== CELE_Y58A7A.4 (IBR domain-containing protein), Caenorhabditis elegans ==

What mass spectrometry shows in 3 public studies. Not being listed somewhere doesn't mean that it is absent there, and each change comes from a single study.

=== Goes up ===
UV-B (60 mJ/cm2, 6 h) vs mock treatment [whole L1 larvae of Caenorhabditis elegans (wild type N2)]: 49-fold (n=5)
UV-B (60 mJ/cm2, 6 h) vs mock treatment [whole L1 larvae of Caenorhabditis elegans lin-52(n771) mutants]: 54-fold (n=5)
day 6 vs day 0, wild type [insoluble protein aggregates from Caenorhabditis elegans]: quantified only in wt D6 (n=3)

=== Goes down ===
daf-2(e1370) vs wild type, both at day 15 of adulthood [whole adult C. elegans worms]: 2.1-fold (n=4)